**Ceramides and sphingoid bases in spinal cord myelin of postnatal day 90 wild-type mice**

This targeted sphingolipid panel comes from myelin isolated by subcellular fractionation of the lumbosacral spinal cord of young adult wild-type mice at postnatal day 90. Ceramides of several acyl chain lengths were measured by LC-MS/MS, together with sphingosine, sphinganine and sphingosine-1-phosphate (S1P). Ceramides are precursors of the galactolipids and sphingomyelin that make up much of myelin. These mice are the wild-type controls in a study of how the protease kallikrein 6 affects the nervous system.

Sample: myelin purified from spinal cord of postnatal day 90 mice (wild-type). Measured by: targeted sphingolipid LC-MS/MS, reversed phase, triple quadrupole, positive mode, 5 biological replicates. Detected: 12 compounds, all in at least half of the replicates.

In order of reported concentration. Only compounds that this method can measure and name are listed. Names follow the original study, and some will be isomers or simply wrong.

Cer 18:1;O2/18:0
Cer 18:1;O2/24:1
Cer 18:1;O2/22:0
Cer 18:1;O2/20:0
S1P
Cer 18:1;O2/24:0
Sphingosine
Cer 18:0;O2/18:0
Cer 18:1;O2/16:0
Sphinganine
Cer 18:0;O2/16:0
Cer 18:1;O2/14:0

Among the measured species, Cer 18:1;O2/18:0 and the very-long-chain Cer 18:1;O2/24:1 are the two most abundant ceramides, consistent with neuronal and myelin sphingolipid synthesis. S1P ranks above the 24:0 ceramide here. Galactocerebroside, sulfatide and sphingomyelin are not covered by this assay.